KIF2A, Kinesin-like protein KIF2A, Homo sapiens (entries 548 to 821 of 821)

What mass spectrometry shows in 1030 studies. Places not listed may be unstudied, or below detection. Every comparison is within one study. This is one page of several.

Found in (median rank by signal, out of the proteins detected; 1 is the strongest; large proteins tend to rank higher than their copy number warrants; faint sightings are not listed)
* dermal lymphatic endothelial cells	#2400 of 4600 (1 study)
* enteroids	#2900 of 6300 (1 study)
* dermal fibroblasts	#2800 of 5800 (6 studies, 2200 to 3400)
* monocyte-derived macrophages	#2700 of 5700 (6 studies, 2100 to 4400)
* placental villi	#2100 of 3200 (1 study)
* HGEK-16 gingival keratinocytes (Homo sapiens with Aggregatibacter actinomycetemcomitans)	#2100 of 3300 (1 study)
* BT40 cells	#2500 of 4600 (1 study)
* IMR-32 cells	#2000 of 3200 (1 study)
* blood neutrophils	#2300 of 4000 (5 studies, 330 to 3100)
* granulosa cells	#2800 of 5700 (1 study)
* HGEK-16 gingival keratinocytes	#2000 of 3100 (1 study)
* bronchial epithelial cells (Homo sapiens with Severe acute respiratory syndrome-related coronavirus)	#2700 of 5400 (1 study)
* LN-229 cells	#2000 of 2900 (1 study)
* ECRF24 cells	#2100 of 3300 (1 study)
* IMR-90 cells	#3200 of 7500 (1 study)
* meninges	#2100 of 3100 (1 study)
* keratinocytes	#2400 of 4300 (3 studies, 1700 to 2500)
* skeletal muscle myotubes	#2100 of 3300 (1 study)
* transplanted colon organoids	#2500 of 4700 (1 study)
* jejunal enteroids	#3100 of 6700 (1 study)
* intestinal epithelial cell monolayers	#2800 of 5500 (1 study)
* skin fibroblasts	#2400 of 4100 (7 studies, 1700 to 3100)
* Huh7 xenograft tumor (Homo sapiens with Mus musculus)	#2500 of 4400 (1 study)
* LS1034 cells	#3300 of 7900 (1 study)
* urothelial tumor cells	#2300 of 3700 (1 study)
* glioblastoma stem cells	#2200 of 3400 (1 study)
* colorectal adenoma	#2700 of 5200 (2 studies, 2100 to 3300)
* OVSAHO cells	#2700 of 5000 (1 study)
* HGEK-16 gingival keratinocytes (Homo sapiens with Aggregatibacter aphrophilus)	#2200 of 3300 (1 study)
* bronchial epithelial cells (Homo sapiens with Severe acute respiratory syndrome coronavirus 2)	#2800 of 5400 (1 study)
* Caki-2 cells	#2200 of 3300 (1 study)
* NT2-D1 cells	#2700 of 4800 (1 study)
* differentiated neural progenitor cells	#2900 of 5900 (1 study)
* pelvis bone marrow	#2800 of 5500 (1 study)
* H4 neuroglioma cells	#2300 of 3500 (1 study)
* liver metastasis	#3200 of 7000 (1 study)
* jejunal enterocytes	#3000 of 6200 (1 study)
* bronchial epithelial cells	#2900 of 5500 (1 study)
* KGN cells	#2600 of 4600 (2 studies, 2100 to 3100)
* UM-UC-3 cells	#2500 of 4100 (2 studies, 2000 to 3000)
* A431/CCKBR cells	#2300 of 3500 (1 study)
* ACHN cells	#2300 of 3400 (1 study)
* DKFZ-BT66 cells	#3000 of 5700 (1 study)
* MDA-MB-415 cells	#2500 of 4000 (1 study)
* BT-20 cells	#3500 of 8100 (1 study)
* OMM2.3 cells	#2200 of 3300 (1 study)
* skin tumor	#3200 of 6500 (1 study)
* SCC-25 cells	#2200 of 3300 (1 study)
* HGEK-16 gingival keratinocytes (Homo sapiens with Aggregatibacter aphrophilus with Aggregatibacter actinomycetemcomitans)	#2300 of 3300 (1 study)
* HSC-6 cells	#2300 of 3200 (1 study)
* skin organoid epidermis	#3300 of 7100 (1 study)
* umbilical vein endothelial cells	#3100 of 5900 (3 studies, 2600 to 4000)
* kidney tubulointerstitium	#3300 of 6800 (1 study)
* exocrine pancreas	#3000 of 5800 (2 studies, 2900 to 3200)
* kidney organoids	#2600 of 4200 (1 study)
* breast	#3300 of 6600 (2 studies, 1800 to 4700)
* DKFZ-BT40 cells	#3000 of 5600 (1 study)
* Expi293F cells	#2400 of 3400 (1 study)
* colon goblet cells	#3300 of 6800 (1 study)
* epidermis of skin equivalent	#2500 of 3700 (1 study)
* teratoma	#2400 of 3400 (1 study)
* temporal artery	#2700 of 4200 (1 study)
* bone marrow mesenchymal progenitor cells	#2400 of 3500 (1 study)
* pancreatic tumor	#3700 of 8200 (2 studies, 3500 to 4000)
* bile duct	#2800 of 4600 (1 study)
* lung tumor	#3100 of 5700 (4 studies, 2400 to 4700)
* thoracic aorta	#3400 of 6800 (1 study)
* cardiac organoids	#3000 of 5100 (2 studies, 2300 to 3700)
* rectal cancer	#2700 of 4000 (1 study)
* colon	#2800 of 4400 (3 studies, 2300 to 3400)
* cardiac fibroblasts	#2700 of 3900 (1 study)
* skin-derived mast cells	#2700 of 4100 (1 study)
* HCC1937 cells	#2700 of 4100 (1 study)
* C-28/I2 cells	#2600 of 3800 (1 study)
* 451Lu cells	#2700 of 4000 (1 study)
* RH36 cells	#2800 of 4300 (1 study)
* anterior lens capsule	#3100 of 5500 (1 study)
* A549-ACE2 cells (Homo sapiens with Severe acute respiratory syndrome-related coronavirus)	#3200 of 5700 (1 study)
* pancreas	#3400 of 6200 (3 studies, 2300 to 3700)
* VL-17A cells	#3400 of 6100 (1 study)
* bronchoalveolar lavage fluid	#3000 of 4600 (1 study)
* RCC4 cells	#3500 of 6300 (1 study)
* adrenal gland	#3600 of 6900 (2 studies, 3200 to 4100)
* articular chondrocytes	#3800 of 7200 (1 study)
* heart left ventricle	#3300 of 5600 (2 studies, 1700 to 5000)
* naive pluripotent stem cells	#2900 of 4300 (1 study)
* HepAD38 cells	#3000 of 4400 (1 study)
* liver	#3600 of 5800 (4 studies, 2600 to 5500)
* induced hepatocytes	#3600 of 5900 (1 study)
* sperm	#3400 of 5000 (3 studies, 2100 to 4300)
* kidney cortex	#3700 of 6200 (1 study)
* jejunal mucosa	#3900 of 6400 (1 study)
* colon mucosa	#3400 of 4900 (1 study)
* kidney tubules	#3400 of 5000 (1 study)
* kidney	#3700 of 5400 (2 studies, 3100 to 4300)
* prostate cancer organoids	#4500 of 7100 (1 study)

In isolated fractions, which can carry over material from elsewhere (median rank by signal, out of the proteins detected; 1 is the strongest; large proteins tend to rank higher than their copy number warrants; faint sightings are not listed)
* MOLM-14 cells, extracellular vesicles	#110 of 2800 (1 study)
* Jurkat cells, extracellular vesicles	#240 of 4600 (1 study)
* HAP1 cells, nucleus	#260 of 2400 (1 study)
* cerebral cortex, synaptoneurosomes	#460 of 5400 (1 study)
* KE-37 cells, centrosomes	#360 of 3000 (1 study)
* iPSC-derived cortical neurons, insoluble fraction	#380 of 3200 (1 study)
* platelets, secretome	#290 of 1900 (1 study)
* blood plasma, depleted of abundant proteins	#450 of 3500 (2 studies, 360 to 540)
* Huh7 cells, nucleus	#530 of 4200 (1 study)
* KBM-7 cells, chromatin	#480 of 3200 (1 study)
* K562 cells, NP-40-soluble fraction	#620 of 5400 (1 study)
* brain white matter, myelin	#600 of 4600 (1 study)
* blood plasma, extracellular vesicles	#470 of 2700 (2 studies, 310 to 640)
* K562 cells, lysosomal insoluble fraction	#570 of 3600 (1 study)
* spinal cord, synaptoneurosomes	#720 of 5500 (1 study)
* BEAS-2B cells, nucleus	#610 of 3600 (1 study)
* HEK293 cells, chromatin	#700 of 4500 (1 study)
* HEK293F cells, sucrose cushion pellet	#500 of 2000 (1 study)
* fibroblasts, organelles	#950 of 6700 (1 study)
* fetal cortex cerebroids, insoluble extracellular matrix fraction	#590 of 2500 (1 study)
* angular gyrus, Sarkosyl-soluble fraction	#760 of 4000 (1 study)
* H1299 cells, nuclear inclusions	#690 of 3300 (1 study)
* fibroblasts, organelles (Homo sapiens with Murine respirovirus)	#1000 of 6700 (1 study)
* RPE1 cells, chromatin	#830 of 4600 (1 study)
* angular gyrus, sarkosyl-insoluble fraction	#1100 of 7500 (1 study)
* K562 cells, lysosomes	#770 of 3700 (1 study)
* Jurkat cells, nucleus	#550 of 1900 (1 study)
* frontal cortex, sarkosyl-insoluble fraction	#610 of 2100 (1 study)
* fetal cortex cerebroids, soluble ECM fraction	#710 of 2800 (1 study)
* Huh7 cells, cytoplasm	#1100 of 5700 (1 study)
* U2OS cells, nucleus	#890 of 3100 (1 study)
* IMR-90 cells, insoluble fraction	#1400 of 7300 (1 study)
* cerebral cortex, microvessels	#1300 of 6100 (1 study)
* HEK293 cells, Sarkosyl-soluble fraction	#980 of 3300 (1 study)
* metastatic melanoma tissue, extracellular vesicles	#1300 of 6000 (1 study)
* engineered vascular tissue, ECM-enriched extract (guanidine)	#1500 of 7800 (1 study)
* HEK293T cells, microsomes	#1400 of 6400 (1 study)
* glioblastoma cells, mitochondria-associated membranes	#1500 of 7500 (1 study)
* BLaER1 cells, chromatin	#1200 of 4800 (1 study)
* MDA-MB-231 cells, nucleus	#1300 of 4600 (1 study)
* fibroblasts, nucleus (Homo sapiens with Murine respirovirus)	#1500 of 6600 (1 study)
* fibroblasts, nucleus	#1600 of 6600 (1 study)
* iPSC-derived cardiac fibroblast matrix, decellularized extracellular matrix	#1600 of 5700 (1 study)
* HEK293F cells, cytoplasm	#1600 of 5700 (1 study)
* LAPC-4 cells, extracellular vesicles	#1600 of 5600 (1 study)

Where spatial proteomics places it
* nucleus (UniProt gives cytoplasm and cytoskeleton)	U2OS cells, NCI-H1975 cells, Flp-In 293 cells, HEK293 cells, CFBE41o- cells

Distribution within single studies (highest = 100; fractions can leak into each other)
* BT-549 cells 100, HCC1569 cells 79, SK-BR-3 cells 72, MCF7 cells 65, down to HCC1937 cells 54
* CAL-51 cells 100, MDA-MB-157 cells 65, T47D cells 65, MCF7 cells 65, down to SUM149PT cells 43
* cortical neurons 100, neural progenitor cells 56, induced pluripotent stem cells 38
* hepatic stellate cells 100, liver sinusoidal endothelial cells 66, Kupffer cells 34
* embryoid bodies 100, induced pluripotent stem cells 93, foreskin fibroblasts 45
* SIG-M5 cells 100, SD-1 cells 92, HEL92.1.7 cells 88, KG-1a cells 88, down to HL-60 cells 38
* SNU-182 cells 100, HLE cells 91, HLF cells 88, Huh7 cells 72, down to HepG2 cells 34
* Jurkat cells 100, K562 cells 96, SK-MEL-147 cells 89, SK-MEL-2 cells 88, down to NCI-H1975 cells 44
* MIA PaCa-2 cells 100, SW1990 cells 97, PANC-1 cells 82, AsPC-1 cells 80, down to Panc 10.05 cells 48
* SNU-182 cells 100, HLE cells 92, HLF cells 88, PH5CH-LTm cells 72, down to HepG2 cells 34
* A2780 cells 100, NIH:OVCAR-3 cells 86, ES-2 cells 74, IGROV1 cells 64, down to OVSAHO cells 28
* fractions of neural stem cells: nucleus 100, whole 48, cytosol 43
* K562 cells 100, NOMO-1 cells 61, MOLM-16 cells 42
* BT-549 cells 100, MDA-MB-231 cells 61, MCF10A cells 38
* fractions of HEK293T cells: whole 100, microsomes 70, REEP5-positive ER membrane vesicles 43
* fractions of HEK293T cells: whole 100, microsomes 67, SEC61b-positive ER membrane vesicles 45
* fractions of MDA-MB-231 cells: blebbisomes 100, motile vesicles 67, small extracellular vesicles 30, large extracellular vesicles 23

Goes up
* blood plasma fractions of elderly patients after depletion of abundant proteins; activated platelet-rich plasma vs platelet-poor plasma: 7x (n=32)
* high-abundance-protein-depleted serum from adult humans; COVID-19 patients vs healthy controls: 2.2x (n=7)
* surgically resected breast tissue from patients with triple-negative breast cancer; triple-negative breast tumor vs matched adjacent non-tumor tissue: 1.6x (n=9)
* human BT-549 breast cancer cells vs human MCF-10A breast epithelial cells; BT-549 triple-negative breast cancer cells vs non-tumorigenic MCF-10A cells: 2.1x (n=9)
* primary chronic lymphocytic leukemia B cells from peripheral blood of patients, cultured ex vivo; 96 h after BCR stimulation vs before stimulation: 1.7x (n=6)
* cortical neurons differentiated from human induced pluripotent stem cells vs neural progenitor cells differentiated from human induced pluripotent stem cells; neurons vs neural progenitor cells: 1.7x (n=6)
* 10-week cortical organoids differentiated from human induced pluripotent stem cells vs human induced pluripotent stem cells (UCLiOO017-A-1 line); cortical organoids (IDMA medium) vs undifferentiated iPSCs: 4x (n=3)
* 10-week cortical organoids differentiated from human induced pluripotent stem cells vs human induced pluripotent stem cells (UCLiOO017-A-1 line); cortical organoids (BrainPhys medium) vs undifferentiated iPSCs: 3.8x (n=3)
* human neural stem cells differentiated in culture for 14 days vs human neural stem cells in culture; 14 days of differentiation (PBS) vs undifferentiated: 1.6x (n=3)
* human neocortex-derived neuroepithelial stem cell cultures; 30 days of differentiation vs undifferentiated stem cells: 1.8x (n=3)
* human neocortex-derived neuroepithelial stem cell cultures; 60 days of differentiation vs undifferentiated stem cells: 1.6x (n=3)
* human neocortex-derived neuroepithelial stem cell cultures; 90 days of differentiation vs undifferentiated stem cells: 1.5x (n=3)
* human neocortex-derived neuroepithelial stem cell cultures; 120 days of differentiation vs undifferentiated stem cells: 2.2x (n=2)
* patient-derived GNS166 glioma stem cells cultured as adherent neural stem cell cultures; 5 µM FRB44 vs untreated: 1.5x (n=4)
* human hiPSC-derived Ngn2-induced neurons vs human hiPSCs; Ngn2-induced neurons (18 days) vs hiPSCs: 2.6x (n=2)
* H9 human embryonic stem cells differentiating into induced neurons by NGN2 induction; day 12 vs day 0 of neuronal differentiation: 1.5x (n=2)
* human iPSC-derived NGN2-induced glial-free excitatory neurons (igNeurons) differentiated from iPSCs; day 15 vs day 9 of differentiation: 1.8x (n=3)
* human iPSC-derived NGN2-induced glial-free excitatory neurons (igNeurons) differentiated from iPSCs; day 40 neurons vs undifferentiated iPSCs: 3.7x (n=3)
* human iPSC-derived cells carrying doxycycline-inducible NGN2, cultured feeder-free; day 7 of neuronal induction vs undifferentiated iPSCs: 2.2x (n=3)
* human iPSC-derived cells carrying doxycycline-inducible NGN2, cultured feeder-free; day 14 of neuronal induction vs undifferentiated iPSCs: 3x (n=3)
* infrarenal abdominal aorta tissue from human adults; aneurysm tissue without thrombus vs control aorta: 2.8x (n=5)
* human KOLF2.1J iPSCs differentiated into neurons in culture; day 7 of neuronal differentiation vs undifferentiated iPSCs: 1.6x (n=5)
* human KOLF2.1J iPSCs differentiated into neurons in culture; day 10 of neuronal differentiation vs undifferentiated iPSCs: 2.2x (n=5)
* human KOLF2.1J iPSCs differentiated into neurons in culture; day 14 of neuronal differentiation vs undifferentiated iPSCs: 2.8x (n=5)
* human KOLF2.1J iPSCs differentiated into neurons in culture; day 21 of neuronal differentiation vs undifferentiated iPSCs: 3.2x (n=5)
* human KOLF2.1J iPSCs differentiated into neurons in culture; day 28 of neuronal differentiation vs undifferentiated iPSCs: 3.8x (n=5)
* human Ff-I01 iPSCs differentiated into hepatocyte-like cells in 2D culture; day 4 of differentiation vs day 0 iPSCs: 1.4x (n=2)
* human K562 cells with SNORD127 gene inactivated; PMA vs untreated, in SNORD127-inactivated cells: 1.7x (n=3)
* human K562 cells with SNORD98 gene inactivated; PMA vs untreated, in SNORD98-inactivated cells: 1.7x (n=4)
* human K562 cells with SNORD91A gene inactivated; PMA vs untreated, in SNORD91A-inactivated cells: 1.6x (n=4)
* immortalized human KM155C25 skeletal muscle satellite cells; differentiation day 4 (96 h) vs proliferating myoblasts (day -1): 1.4x (n=3)
* liver tissue from patients with hepatocellular carcinoma; hepatocellular carcinoma tumor vs adjacent non-tumor tissue: 2.9x (n=124)
* immune cell-depleted cell pellets (tumor, hepatocyte and stromal cells) from liver tissue of patients with hepatocellular carcinoma; hepatocellular carcinoma tumor vs adjacent non-tumorous liver: 2.2x (n=29)
* human LUHMES cells differentiated towards neurons in culture; day 15 of differentiation vs day 0, wild type: 1.9x (n=3)
* monocyte-derived myeloid cells from healthy human blood donors vs monocytes from healthy human blood donors; M1 macrophages vs monocytes: 3.4x (n=3)
* human MDA-MB-435 cells; CPYPP (10 µM, 24 h) vs untreated: 2.2x (n=2)
* primary human myotubes differentiated in culture from skeletal muscle myoblasts in serum-free medium; IGF1 supplementation vs none, day 3 of differentiation: 2.1x (n=4)
* primary human myotubes differentiated in culture from skeletal muscle myoblasts in serum-free medium; IGF1 supplementation vs none, day 5 of differentiation: 2x (n=4)
* primary human myotubes differentiated in culture from skeletal muscle myoblasts in serum-free medium; day 10 vs day 1 of differentiation, without IGF1: 4.9x (n=4)
* primary human myotubes differentiated in culture from skeletal muscle myoblasts in serum-free medium; day 10 vs day 1 of differentiation, with IGF1: 7.8x (n=4)
* formalin-fixed paraffin-embedded pancreas tissue from people; acinar cell carcinoma vs normal: 1.8x (n=9)
* formalin-fixed paraffin-embedded pancreas tissue from people; pancreatoblastoma vs normal: 2.4x (n=9)
* human ReNcell neural stem cells differentiated into neurons; day 8 vs day 0 of neuronal induction, 3D culture: 1.3x (n=2)
* in vitro stimulated primary human T cells; chronic vs acute stimulation at day 6: 1.6x (n=3)
* in vitro stimulated primary human T cells; chronic vs acute stimulation at day 8: 1.9x (n=3)
* intact dorsal forebrain-enriched telencephalic organoids grown from human H9 embryonic stem cells; day 90 vs day 60: 1.3x (n=3)

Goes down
* human A1847 ovarian cancer cells; thalidomide-degrader-resistant vs parental: 1.6x (n=4)
* large extracellular vesicles isolated from blood plasma of healthy adults; 7 days storage vs immediate processing, citrate tube: 11x (n=3)
* brain tissue from human donors; c9+FTLD-TDP vs healthy control: 2.3x (n=10)
* chronically stimulated human primary CD8+ T cells expanded in culture; TWS119 (7 µmol/L) vs DMSO: 1.7x (n=3)
* frontal cortex tissue homogenates from human donors; cerebral amyloid angiopathy vs non-demented controls (Braak 0-3): 1.7x (n=5)
* human HCC827 lung adenocarcinoma cells; gefitinib-resistant HCC827/GR vs parental HCC827: 1.5x (n=3)
* human HCT-116 colon cancer cells; CB039 (24 h) vs DMSO: 1.7x (n=4)
* human HCT116 cells; indisulam (24 h) vs DMSO: 1.8x (n=6)
* human HEK293 cells; MRPS31 knockout vs wild type: 1.6x (n=4)
* human HEK293T cells; cysteine-free medium vs complete medium (24 h): 1.7x (n=4)
* human HMC3 microglial cells; Torin2 (24 h) vs DMSO: 1.5x (n=3)
* induced hepatocytes differentiated from human iPSCs in culture vs human induced pluripotent stem cells; induced hepatocytes vs iPSCs, both control: 1.8x (n=5)
* human induced pluripotent stem cells 201B7 vs human dermal fibroblasts HDF1388 in culture; iPSC 201B7 vs parental dermal fibroblasts: 3x (n=3)
* human iPSC-derived cardiomyocytes; day 60 vs day 5 of maturation, wild type: 3.5x (n=3)
* human Ff-I01 iPSCs differentiated into hepatocyte-like cells in 2D culture; day 13 of differentiation vs day 0 iPSCs: 1.8x (n=3)
* human Ff-I01 iPSCs differentiated into hepatocyte-like cells in 2D culture; day 17 of differentiation vs day 0 iPSCs: 1.9x (n=2)
* human Ff-I01 iPSCs differentiated into hepatocyte-like cells in 2D culture; day 21 of differentiation vs day 0 iPSCs: 1.6x (n=3)
* lysosomes isolated by Lyso-IP from human K562 CRISPRi cells (total lysosomal extract); ATP6V1E1 knockdown vs non-targeting control: 1.6x (n=3)
* fresh-frozen tumour tissue from patients with liver or bile duct cancers; hepatocellular carcinoma vs intrahepatic cholangiocarcinoma on normal liver: 3x (n=6)
* human LNCaP prostate cancer cells vs human RWPE-1 benign prostate epithelial cells; LNCaP prostate cancer cells vs benign RWPE-1 cells, both in MEM: 1.7x (n=3)
* human LNCaP cells grown in charcoal-stripped serum medium; 10 nM R1881 vs ethanol vehicle: 1.6x (n=3)
* extracellular vesicles secreted by human MOLM-14 acute myeloid leukemia cells; 100 nM crenolanib vs DMSO control: 2.8x (n=3)
* extracellular vesicles secreted by human MOLM-14 acute myeloid leukemia cells; 10 nM crenolanib plus 50 nM HPI-1 vs DMSO control: 2.1x (n=3)
* monocyte-derived myeloid cells from healthy human blood donors; CAF-induced MDSC vs immature dendritic cells: 1.7x (n=3)
* human PC3 prostate cancer cells vs human RWPE-1 benign prostate epithelial cells; PC3 prostate cancer cells vs benign RWPE-1 cells, both in MEM: 1.9x (n=3)
* PMA-differentiated human THP-1 macrophages vs human THP-1 cells; PMA-differentiated M0 macrophages vs undifferentiated THP-1 monocytes: 1.5x (n=3)
* human WERI-RB1 retinoblastoma cells; etoposide-resistant WERI-ETOR vs parental WERI-RB1: 1.6x (n=5)

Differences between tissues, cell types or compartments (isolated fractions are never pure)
* Homo sapiens; primary adipocytes vs stromal vascular fraction: 1.6x lower (n=7)
* extracellular vesicles isolated by density gradient from postmortem brain tissue of individuals with Alzheimer's disease; density fraction 4 (endo-lysosomal-enriched EVs) vs fraction 1 (plasma membrane-enriched EVs): 4x higher (n=8)
* extracellular vesicles isolated by density gradient from postmortem brain tissue of individuals with Alzheimer's disease; density fraction 8 vs fraction 1: 5.7x higher (n=5)
* cortical brain tissue of healthy adult humans; isolated cerebral vessels vs bulk cortical tissue: 7.1x lower (n=4)
* Homo sapiens cultured cells; nucleus vs cytoplasm in mock-infected cells: 4.6x higher (n=4)
* laser-microdissected epithelial cells from human fallopian tube lesions and high-grade serous carcinoma; FOXJ1-positive vs FOXJ1-negative epithelium: 1.9x higher (n=25)
* Homo sapiens; fibroblasts vs iPSCs: 2x lower (n=3)
* Homo sapiens; foreskin fibroblasts vs H9 embryonic stem cells: 1.7x lower (n=3)
* Homo sapiens; foreskin fibroblasts vs HS980 embryonic stem cells: 1.5x lower (n=3)
* human HEK293T cells expressing cleavable epitope-tagged REEP5; microsomes vs cell lysate: 1.5x lower (n=3)
* human HEK293T cells expressing cleavable epitope-tagged SEC61b; microsomes vs cell lysate: 1.6x lower (n=3)
* Homo sapiens; hepatic stellate cells vs hepatocytes: quantified only in Stellate cells (n=3)
* Homo sapiens; HepG2 cells vs PH5CH hepatocytes: 1.8x lower (n=3)
* extracellular vesicles from conditioned medium of human Jurkat cells; 30,000 g pellet vs 10,000 g pellet: 1.7x lower (n=3)
* extracellular vesicles from conditioned medium of human Jurkat cells; 100,000 g pellet vs 10,000 g pellet: 4.2x lower (n=3)
* Homo sapiens; KURAMOCHI vs NIHOVCAR3 cells: 2.2x lower (n=6)
* Homo sapiens; MCF-7 vs HEK293 cells: 2.4x lower (n=3)
* extracellular vesicles from human MDA-MB-231 breast cancer cells; MoVes vs small EVs: 2.2x higher (n=3)
* human neural stem cells; nucleus vs whole cell input: 2x higher (n=4)
* human neural stem cells; nucleus vs cytosol: 2.2x higher (n=4)
* Homo sapiens; hSYN1::dTomato+ neurons vs SOX2::EGFP+ progenitors at day 60: 1.3x higher (n=3)
* Homo sapiens; hSYN1::dTomato+ neurons vs SOX2::EGFP+ progenitors at day 90: 1.3x higher (n=3)
* Homo sapiens; PC3 vs 22RV1 cells, both vehicle controls in full medium: 2.8x higher (n=2)
* human SW620 colorectal cancer cells; small membrane-bound remnants vs cell lysate: quantified only in SW620 sMB-R (n=3)

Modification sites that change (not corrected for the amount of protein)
* S100 phosphorylation (O00139): human retinal pigment epithelial cells; USP7 inhibitor (2 h) vs untreated: 1.5x higher (n=3)
* S100 phosphorylation (O00139): human retinal pigment epithelial cells; USP7 inhibitor (4 h) vs untreated: 3.3x higher (n=2)
* S100 phosphorylation (O00139): human retinal pigment epithelial cells; okadaic acid vs untreated: 2.1x higher (n=3)
* S135 phosphorylation (O00139): human BL-2 Burkitt lymphoma cells; 30 min anti-IgM stimulation vs unstimulated, both with DMSO solvent: 1.5x higher (n=2)
* S137 phosphorylation (O00139): human BL-2 Burkitt lymphoma cells; 30 min anti-IgM stimulation vs unstimulated, both with DMSO solvent: 1.6x lower (n=2)
* S140 phosphorylation (O00139): human HCT116 cells; Salmonella infection (30 min) vs uninfected: 2.5x higher (n=3)
* S140 phosphorylation (O00139): human HCT116 cells; Salmonella infection (2 h) vs uninfected: 2.3x higher (n=3)
* S140 phosphorylation (O00139): human pancreatic ductal adenocarcinoma cells; copanlisib plus subasumstat (24 h) vs vehicle control (24 h): 1.7x lower (n=3)
* S140 phosphorylation (O00139): human U251 glioblastoma cells; 10 µM ALGERNON (72 h) vs untreated: 2.1x higher (n=4)
* S207 phosphorylation (O00139): washed blood platelets from healthy adult volunteers; CRP-XL (10 µg/ml, 5 min) vs resting: 2.1x higher (n=5)
* S484 phosphorylation (O00139): human RPE-1 retinal pigment epithelial cells; DYRK1A(WT)-SFB overexpression vs parental: 3.6x lower (n=4)
* S484 phosphorylation (O00139): human RPE-1 retinal pigment epithelial cells; kinase-dead DYRK1A(K188R)-SFB vs wild-type DYRK1A-SFB overexpression: 3.6x higher (n=4)
* S586 phosphorylation (O00139): human cardiac myocytes (HCM) in culture; 10% serum (10 min) vs untreated: 1.7x higher (n=4)
* S75 phosphorylation (O00139): human A549-ACE2 cells; SARS-CoV-2 infection (24 h) vs mock: 2.4x higher (n=3)
* S75 phosphorylation (O00139): human OVCAR5 ovarian cancer cells; cisplatin for 24 h vs untreated, V5-CT45 cells: 3.2x higher (n=4)
* T78 phosphorylation (O00139): human OVCAR5 ovarian cancer cells; cisplatin for 24 h vs untreated, V5-CT45 cells: 3.4x higher (n=4)
* T97 phosphorylation (O00139): human BL-2 Burkitt lymphoma cells; 30 min anti-IgM stimulation vs unstimulated, both with DMSO solvent: 1.6x higher (n=2)
* T97 phosphorylation (O00139): washed blood platelets from healthy adult volunteers; CRP-XL (10 µg/ml, 5 min) vs resting: 13x higher (n=5)